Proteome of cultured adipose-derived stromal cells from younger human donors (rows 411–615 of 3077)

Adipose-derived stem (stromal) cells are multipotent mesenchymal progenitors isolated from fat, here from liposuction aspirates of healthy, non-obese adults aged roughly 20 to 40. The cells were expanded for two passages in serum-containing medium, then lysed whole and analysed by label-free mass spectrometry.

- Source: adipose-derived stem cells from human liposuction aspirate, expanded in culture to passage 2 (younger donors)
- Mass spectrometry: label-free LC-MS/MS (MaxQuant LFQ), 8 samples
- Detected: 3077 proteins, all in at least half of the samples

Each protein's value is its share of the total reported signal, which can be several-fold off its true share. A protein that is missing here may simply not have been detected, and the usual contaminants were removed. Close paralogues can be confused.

- ARPC4 Actin-related protein 2/3 complex subunit 4 [P59998]	0.035%
- SRP14 Signal recognition particle 14 kDa protein [P37108]	0.035%
- IQGAP1 Ras GTPase-activating-like protein IQGAP1 [P46940]	0.035%
- PAPSS2 Bifunctional 3'-phosphoadenosine 5'-phosphosulfate synthase 2 [O95340]	0.035%
- DDOST Dolichyl-diphosphooligosaccharide--protein glycosyltransferase 48 kDa subunit [P39656]	0.035%
- RANBP1 Ran-specific GTPase-activating protein [P43487]	0.035%
- RAB7A Ras-related protein Rab-7a [P51149]	0.035%
- FKBP1A Peptidyl-prolyl cis-trans isomerase FKBP1A [P62942]	0.035%
- UCHL1 Ubiquitin carboxyl-terminal hydrolase isozyme L1 [P09936]	0.035%
- COX6B1 Cytochrome c oxidase subunit 6B1 [P14854]	0.034%
- SURF4 Surfeit locus protein 4 [O15260]	0.034%
- ARHGAP1 Rho GTPase-activating protein 1 [Q07960]	0.034%
- SRSF1 Serine/arginine-rich splicing factor 1 [Q07955]	0.034%
- SNRPB/SNRPN Small nuclear ribonucleoprotein-associated proteins B and B' [P14678]	0.034%
- STIP1 Stress-induced-phosphoprotein 1 [P31948]	0.034%
- MRPL12 Large ribosomal subunit protein bL12m [P52815]	0.034%
- LIMA1 LIM domain and actin-binding protein 1 [Q9UHB6]	0.034%
- HYOU1 Hypoxia up-regulated protein 1 [Q9Y4L1]	0.034%
- DBI Acyl-CoA-binding protein [P07108]	0.034%
- SLC3A2 Amino acid transporter heavy chain SLC3A2 [P08195]	0.034%
- THBS1 Thrombospondin-1 [P07996]	0.033%
- CAPN2 Calpain-2 catalytic subunit [P17655]	0.033%
- SEPTIN7 Septin-7 [Q16181]	0.033%
- NSDHL Sterol-4-alpha-carboxylate 3-dehydrogenase, decarboxylating [Q15738]	0.033%
- WARS1 Tryptophan--tRNA ligase, cytoplasmic [P23381]	0.033%
- LMAN1 Protein ERGIC-53 [P49257]	0.033%
- CSTB Cystatin-B [P04080]	0.033%
- SRP72 Signal recognition particle subunit SRP72 [O76094]	0.032%
- CNN3 Calponin-3 [Q15417]	0.032%
- COPZ1 Coatomer subunit zeta-1 [P61923]	0.032%
- MAP1B Microtubule-associated protein 1B [P46821]	0.032%
- UBP1 Upstream-binding protein 1 [Q9NZI7]	0.032%, seen in 7 of 8
- PDIA4 Protein disulfide-isomerase A4 [P13667]	0.032%
- DNASE2 Deoxyribonuclease-2-alpha [O00115]	0.032%, seen in 7 of 8
- PALLD Palladin [Q8WX93]	0.032%
- PSMA4 Proteasome subunit alpha type-4 [P25789]	0.032%
- ATP1A1 Sodium/potassium-transporting ATPase subunit alpha-1 [P05023]	0.032%
- RHOA Transforming protein RhoA [P61586]	0.032%
- DYNLL1 Dynein light chain 1, cytoplasmic [P63167]	0.031%
- SEC31A Protein transport protein Sec31A [O94979]	0.031%
- CBX3 Chromobox protein homolog 3 [Q13185]	0.031%
- SPTBN1 Spectrin beta chain, non-erythrocytic 1 [Q01082]	0.031%
- SLC25A5 ADP/ATP translocase 2 [P05141]	0.031%
- RAB11B Ras-related protein Rab-11B [Q15907]	0.031%
- XRCC6 X-ray repair cross-complementing protein 6 [P12956]	0.031%
- TARDBP TAR DNA-binding protein 43 [Q13148]	0.031%
- MYDGF Myeloid-derived growth factor [Q969H8]	0.031%
- RSU1 Ras suppressor protein 1 [Q15404]	0.031%
- EIF2S1 Eukaryotic translation initiation factor 2 subunit 1 [P05198]	0.03%
- SNRPA U1 small nuclear ribonucleoprotein A [P09012]	0.03%
- ARCN1 Coatomer subunit delta [P48444]	0.03%
- SRSF2 Serine/arginine-rich splicing factor 2 [Q01130]	0.03%
- COPA Coatomer subunit alpha [P53621]	0.03%
- CLTA Clathrin light chain A [P09496]	0.03%
- PSMB1 Proteasome subunit beta type-1 [P20618]	0.03%
- RAD23B UV excision repair protein RAD23 homolog B [P54727]	0.03%
- HNRNPH3 Heterogeneous nuclear ribonucleoprotein H3 [P31942]	0.03%
- SRSF6 Serine/arginine-rich splicing factor 6 [Q13247]	0.03%
- UAP1 UDP-N-acetylhexosamine pyrophosphorylase [Q16222]	0.03%
- GLRX3 Glutaredoxin-3 [O76003]	0.03%
- TICAM2/TMED7 TIR domain-containing adapter molecule 2 [Q86XR7]	0.029%
- HNRNPA0 Heterogeneous nuclear ribonucleoprotein A0 [Q13151]	0.029%
- RPL29 Large ribosomal subunit protein eL29 [P47914]	0.029%
- EIF2S3/EIF2S3B Eukaryotic translation initiation factor 2 subunit 3 [P41091]	0.029%
- HECTD1 E3 ubiquitin-protein ligase HECTD1 [Q9ULT8]	0.029%
- ARHGAP17 Rho GTPase-activating protein 17 [Q68EM7]	0.029%
- ATP1B3 Sodium/potassium-transporting ATPase subunit beta-3 [P54709]	0.029%
- PLOD1 Procollagen-lysine,2-oxoglutarate 5-dioxygenase 1 [Q02809]	0.029%
- HNRNPUL2 Heterogeneous nuclear ribonucleoprotein U-like protein 2 [Q1KMD3]	0.029%
- ACTR1A Alpha-centractin [P61163]	0.029%
- SRSF10 Serine/arginine-rich splicing factor 10 [O75494]	0.029%, seen in 7 of 8
- ILK Scaffold protein ILK [Q13418]	0.029%
- CTNNB1 Catenin beta-1 [P35222]	0.029%
- MGST1 Microsomal glutathione S-transferase 1 [P10620]	0.029%
- CTSD Cathepsin D [P07339]	0.029%
- FASN Fatty acid synthase [P49327]	0.029%
- CAPN1 Calpain-1 catalytic subunit [P07384]	0.028%
- NUDT21 Cleavage and polyadenylation specificity factor subunit 5 [O43809]	0.028%
- RTRAF RNA transcription, translation and transport factor protein [Q9Y224]	0.028%
- EPRS1 Bifunctional glutamate/proline--tRNA ligase [P07814]	0.028%
- ERP29 Endoplasmic reticulum resident protein 29 [P30040]	0.028%
- TFRC Transferrin receptor protein 1 [P02786]	0.028%
- SHMT2 Serine hydroxymethyltransferase, mitochondrial [P34897]	0.028%
- NIBAN2 Protein Niban 2 [Q96TA1]	0.028%
- CAPRIN1 Caprin-1 [Q14444]	0.028%
- UQCRC2 Cytochrome b-c1 complex subunit 2, mitochondrial [P22695]	0.028%
- SNRNP70 U1 small nuclear ribonucleoprotein 70 kDa [P08621]	0.028%
- HADHA Trifunctional enzyme subunit alpha, mitochondrial [P40939]	0.028%
- CAT Catalase [P04040]	0.028%
- ILF3 Interleukin enhancer-binding factor 3 [Q12906]	0.027%
- P4HA1 Prolyl 4-hydroxylase subunit alpha-1 [P13674]	0.027%
- AP1B1 AP-1 complex subunit beta-1 [Q10567]	0.027%
- KPNA2 Importin subunit alpha-1 [P52292]	0.027%
- PRDX5 Peroxiredoxin-5, mitochondrial [P30044]	0.027%
- RPL37A Large ribosomal subunit protein eL43 [P61513]	0.027%
- HSP90AB4P Putative heat shock protein HSP 90-beta 4 [Q58FF6]	0.027%, seen in 4 of 8
- CDC42 Cell division control protein 42 homolog [P60953]	0.027%
- CAD Multifunctional protein CAD [P27708]	0.027%
- LMO7 LIM domain only protein 7 [Q8WWI1]	0.027%
- RCN2 Reticulocalbin-2 [Q14257]	0.027%
- PLOD2 Procollagen-lysine,2-oxoglutarate 5-dioxygenase 2 [O00469]	0.027%
- EIF3M Eukaryotic translation initiation factor 3 subunit M [Q7L2H7]	0.027%
- MYH14 Myosin-14 [Q7Z406]	0.027%, seen in 6 of 8
- SH3PXD2B SH3 and PX domain-containing protein 2B [A1X283]	0.027%, seen in 6 of 8
- TMED9 Transmembrane emp24 domain-containing protein 9 [Q9BVK6]	0.027%
- PRMT1 Protein arginine N-methyltransferase 1 [Q99873]	0.027%
- CYCS Cytochrome c [P99999]	0.027%
- LOX Protein-lysine 6-oxidase [P28300]	0.027%
- GNA11 Guanine nucleotide-binding protein subunit alpha-11 [P29992]	0.027%
- PRPS1 Ribose-phosphate pyrophosphokinase 1 [P60891]	0.027%
- ALYREF THO complex subunit 4 [Q86V81]	0.026%
- ATP5PO ATP synthase peripheral stalk subunit OSCP, mitochondrial [P48047]	0.026%
- UFM1 Ubiquitin-fold modifier 1 [P61960]	0.026%
- PSMA2 Proteasome subunit alpha type-2 [P25787]	0.026%
- SEC22B Vesicle-trafficking protein SEC22b [O75396]	0.026%
- UGGT1 UDP-glucose:glycoprotein glucosyltransferase 1 [Q9NYU2]	0.026%
- MTPN Myotrophin [P58546]	0.026%
- RUVBL1 RuvB-like 1 [Q9Y265]	0.026%
- P3H1 Prolyl 3-hydroxylase 1 [Q32P28]	0.026%
- PSMA1 Proteasome subunit alpha type-1 [P25786]	0.026%
- MAP1LC3B/MAP1LC3B2 Microtubule-associated protein 1 light chain 3 beta [Q9GZQ8]	0.026%
- GLUD1/GLUD2 Glutamate dehydrogenase 1, mitochondrial [P00367]	0.026%
- AP2A1 AP-2 complex subunit alpha-1 [O95782]	0.026%
- VAMP3 Vesicle-associated membrane protein 3 [Q15836]	0.026%
- CTSB Cathepsin B [P07858]	0.026%
- ESD S-formylglutathione hydrolase [P10768]	0.026%
- ACAA1 3-ketoacyl-CoA thiolase, peroxisomal [P09110]	0.026%
- PSMA7 Proteasome subunit alpha type-7 [O14818]	0.026%
- CUTA Protein CutA [O60888]	0.026%
- SEPTIN9 Septin-9 [Q9UHD8]	0.026%
- CD36 Platelet glycoprotein 4 [P16671]	0.026%
- KPNA3 Importin subunit alpha-4 [O00505]	0.026%
- HINT1 Adenosine 5'-monophosphoramidase HINT1 [P49773]	0.026%
- ELAVL1 ELAV-like protein 1 [Q15717]	0.026%
- MAP4 Microtubule-associated protein 4 [P27816]	0.026%
- SRPRA Signal recognition particle receptor subunit alpha [P08240]	0.025%
- CD99 CD99 antigen [P14209]	0.025%
- NAPA Alpha-soluble NSF attachment protein [P54920]	0.025%
- ATP5PB ATP synthase peripheral stalk subunit b, mitochondrial [P24539]	0.025%
- LMNB1 Lamin-B1 [P20700]	0.025%
- S100A13 Protein S100-A13 [Q99584]	0.025%
- TGM2 Protein-glutamine gamma-glutamyltransferase 2 [P21980]	0.025%
- RALA Ras-related protein Ral-A [P11233]	0.025%
- RAB5C Ras-related protein Rab-5C [P51148]	0.025%
- SNU13 NHP2-like protein 1 [P55769]	0.025%
- RBM14 RNA-binding protein 14 [Q96PK6]	0.025%
- CTNNA1 Catenin alpha-1 [P35221]	0.025%
- RBBP7 Histone-binding protein RBBP7 [Q16576]	0.025%
- LMAN2 Vesicular integral-membrane protein VIP36 [Q12907]	0.025%
- ELOB Elongin-B [Q15370]	0.025%
- ARPC5 Actin-related protein 2/3 complex subunit 5 [O15511]	0.025%
- U2AF1 Splicing factor U2AF 35 kDa subunit [Q01081]	0.025%
- APMAP Adipocyte plasma membrane-associated protein [Q9HDC9]	0.025%
- PDLIM1 PDZ and LIM domain protein 1 [O00151]	0.025%
- VASN Vasorin [Q6EMK4]	0.025%
- ZFR Zinc finger RNA-binding protein [Q96KR1]	0.024%, seen in 5 of 8
- PCNA Proliferating cell nuclear antigen [P12004]	0.024%
- PDGFRB Platelet-derived growth factor receptor beta [P09619]	0.024%
- PSMD2 26S proteasome non-ATPase regulatory subunit 2 [Q13200]	0.024%
- PSMA6 Proteasome subunit alpha type-6 [P60900]	0.024%
- ST13/ST13P5 Hsc70-interacting protein [P50502]	0.024%
- SEPTIN11 Septin-11 [Q9NVA2]	0.024%
- MDH1 Malate dehydrogenase, cytoplasmic [P40925]	0.024%
- DAZAP1 DAZ-associated protein 1 [Q96EP5]	0.024%
- FH Fumarate hydratase, mitochondrial [P07954]	0.024%
- MRC2 C-type mannose receptor 2 [Q9UBG0]	0.024%
- RAB2A Ras-related protein Rab-2A [P61019]	0.024%
- HSPH1 Heat shock protein 105 kDa [Q92598]	0.024%
- MYL9 Myosin regulatory light polypeptide 9 [P24844]	0.024%
- PPP2CB Serine/threonine-protein phosphatase 2A catalytic subunit beta isoform [P62714]	0.024%
- PPP1CA Serine/threonine-protein phosphatase PP1-alpha catalytic subunit [P62136]	0.024%
- TSPO Translocator protein [P30536]	0.024%
- PSMA5 Proteasome subunit alpha type-5 [P28066]	0.024%
- ATP2B4 Plasma membrane calcium-transporting ATPase 4 [P23634]	0.024%
- ANXA4 Annexin A4 [P09525]	0.024%
- PTMA Prothymosin alpha [P06454]	0.024%, seen in 7 of 8
- SSR1 Translocon-associated protein subunit alpha [P43307]	0.024%
- GSTO1 Glutathione S-transferase omega-1 [P78417]	0.024%
- HSPA4 Heat shock 70 kDa protein 4 [P34932]	0.024%
- OAT Ornithine aminotransferase, mitochondrial [P04181]	0.024%
- PRPF19 Pre-mRNA-processing factor 19 [Q9UMS4]	0.023%
- STMN1 Stathmin [P16949]	0.023%
- RTCB RNA-splicing ligase RtcB homolog [Q9Y3I0]	0.023%
- ESYT2 Extended synaptotagmin-2 [A0FGR8]	0.023%
- SF3B3 Splicing factor 3B subunit 3 [Q15393]	0.023%
- CFL2 Cofilin-2 [Q9Y281]	0.023%
- PGRMC2 Membrane-associated progesterone receptor component 2 [O15173]	0.023%
- EIF4A3 Eukaryotic initiation factor 4A-III [P38919]	0.023%
- AP3D1 AP-3 complex subunit delta-1 [O14617]	0.023%
- MT-CO2 Cytochrome c oxidase subunit 2 [P00403]	0.023%
- CBR1 Carbonyl reductase [NADPH] 1 [P16152]	0.023%
- LMNB2 Lamin-B2 [Q03252]	0.023%
- PGLS 6-phosphogluconolactonase [O95336]	0.023%
- TGFB1I1 Transforming growth factor beta-1-induced transcript 1 protein [O43294]	0.023%
- AHCTF1 Protein ELYS [Q8WYP5]	0.023%, seen in 7 of 8
- EIF3I Eukaryotic translation initiation factor 3 subunit I [Q13347]	0.023%
- STRAP Serine-threonine kinase receptor-associated protein [Q9Y3F4]	0.023%
- PPP1R14B Protein phosphatase 1 regulatory subunit 14B [Q96C90]	0.023%
- UBE2D3/UBE2D2 Ubiquitin-conjugating enzyme E2 D3 [P61077]	0.023%
- PHGDH D-3-phosphoglycerate dehydrogenase [O43175]	0.022%
- NARS1 Asparagine--tRNA ligase, cytoplasmic [O43776]	0.022%
- NNMT Nicotinamide N-methyltransferase [P40261]	0.022%
- TALDO1 Transaldolase [P37837]	0.022%
- COL5A1 Collagen alpha-1(V) chain [P20908]	0.022%
- PICALM Phosphatidylinositol-binding clathrin assembly protein [Q13492]	0.022%